## Arabidopsis thaliana RGGB (RGG repeats nuclear RNA binding protein B)

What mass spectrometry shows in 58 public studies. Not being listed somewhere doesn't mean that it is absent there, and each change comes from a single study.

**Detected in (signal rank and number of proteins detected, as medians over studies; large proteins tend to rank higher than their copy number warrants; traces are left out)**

- cell suspension culture	rank 380 of 4800 (1 study)
- mature pollen	rank 360 of 3700 (1 study)
- whole plant	rank 680 of 4600 (5 studies, 260 to 1100)
- seedling	rank 730 of 3800 (17 studies, middle half 570 to 900)
- shoot	rank 940 of 4400 (5 studies, 530 to 3600)
- cultured cells	rank 850 of 3500 (3 studies, 470 to 960)
- embryo	rank 720 of 1900 (1 study)
- leaf	rank 810 of 2100 (11 studies, middle half 550 to 950)
- dry seed	rank 1000 of 2800 (1 study)
- leaf epidermis (Arabidopsis thaliana with Fusarium graminearum)	rank 1200 of 3600 (1 study)
- seedling (Arabidopsis thaliana with Actinacidiphila bryophytorum)	rank 1100 of 2400 (1 study)
- leaf epidermis	rank 1500 of 3700 (1 study)
- seedling (Arabidopsis thaliana with Actinacidiphila cocklensis)	rank 1200 of 2400 (1 study)
- rosette	rank 1800 of 3800 (3 studies, 580 to 2200)
- root	rank 2600 of 5700 (4 studies, 420 to 4600)
- seed	rank 3700 of 7800 (1 study)

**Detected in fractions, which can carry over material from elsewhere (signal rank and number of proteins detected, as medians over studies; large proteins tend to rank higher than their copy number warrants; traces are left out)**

- seedling, heat-stable proteome	rank 100 of 650 (1 study)
- chloroplasts	rank 360 of 3700 (1 study)
- leaf, cell wall	rank 610 of 2300 (1 study)

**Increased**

- cold acclimation vs non-acclimated, in apoplastic cell wall-associated proteins extracted with CaCl2 from rosettes of Arabidopsis thaliana accession Col-0: 4.4x (n=4)
- 48 h vs 26 h after imbibition, in seeds of Arabidopsis thaliana Col-0: 5.6x (n=3)
- 150 mM NaCl for 2 days vs untreated, in Col-0, in seedlings of Arabidopsis thaliana Col-0: 2.4x (n=3)

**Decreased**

- jasmonic acid vs control medium, in chromatin-enriched fraction of 5-day-old etiolated Arabidopsis thaliana al6 mutant seedling shoots: 3.2x (n=3)
- carbon starvation vs control with carbon, in Arabidopsis thaliana Col-0 plants: 4.6x (n=4)
- nitrogen starvation vs control with nitrogen, in Arabidopsis thaliana Col-0 plants: 1.6x (n=4)
- carbon starvation vs control with carbon, in atg5 knockout, in Arabidopsis thaliana plants: 2.4x (n=4)
- carbon starvation vs control with carbon, in atg7 knockout, in Arabidopsis thaliana plants: 2x (n=4); this study has 3 more such comparisons

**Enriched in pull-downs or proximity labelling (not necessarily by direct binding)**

- UV crosslinked vs non-crosslinked oligo(dT) capture, in oligo(dT) RNA interactome capture pull-downs from leaves of mature Arabidopsis thaliana Col-0 plants: quantified only in UV crosslinked (n=4)
- GFP-AGO1 pull-down vs Col-0 (no GFP) control pull-down, both after 1 h at 37°C, in anti-GFP pull-downs from Arabidopsis thaliana seedlings: 6.3x (n=4)
- ACINUS-TurboID vs TurboID-YFP control, in streptavidin pull-downs from 10-day-old Arabidopsis thaliana seedlings: 2.8x (n=3)
- PININ-TurboID vs TurboID-YFP control, in streptavidin pull-downs from 10-day-old Arabidopsis thaliana seedlings: 3x (n=3)